# Intracellular metabolites of untreated human BT-474 breast cancer cells (positive-mode HILIC panel)

BT-474 is a HER2-positive human breast carcinoma cell line. These are the vehicle-treated control cells of a dimethylmalonate experiment, washed and extracted with cold 80% methanol. They were measured with a targeted panel covering amino acids, vitamins, acylcarnitines and cofactors.

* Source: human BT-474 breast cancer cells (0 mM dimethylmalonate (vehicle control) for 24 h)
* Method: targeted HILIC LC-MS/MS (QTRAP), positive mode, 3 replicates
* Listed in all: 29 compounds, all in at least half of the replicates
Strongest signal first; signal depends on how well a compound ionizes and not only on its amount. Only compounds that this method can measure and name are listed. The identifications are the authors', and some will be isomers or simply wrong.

| rank | name |
| --- | --- |
| 1 | CAR 2:0 |
| 2 | Methionine |
| 3 | Tyrosine |
| 4 | Isoleucine |
| 5 | Glutamine |
| 6 | NAD+ |
| 7 | Proline |
| 8 | Tryptophan |
| 9 | Leucine |
| 10 | Serine |
| 11 | Ornithine |
| 12 | Asparagine |
| 13 | Histidine |
| 14 | Glycine |
| 15 | Valine |
| 16 | Pantothenic acid |
| 17 | Choline |
| 18 | Biotin |
| 19 | Pyridoxine |
| 20 | Nicotinamide |
| 21 | Threonine |
| 22 | Lysine |
| 23 | Urea |
| 24 | Cysteine |
| 25 | Citrulline |
| 26 | Folic acid |
| 27 | Malonyl-CoA |
| 28 | Cyanocobalamin |
| 29 | Methylcobalamin |

Acetylcarnitine gives the strongest signal, followed by amino acids such as methionine, tyrosine, isoleucine and glutamine, along with NAD+. Vitamins such as folic acid and cobalamins are near the bottom. Signal intensity in a targeted panel depends on each compound's ionization, so the order does not reflect molar amounts.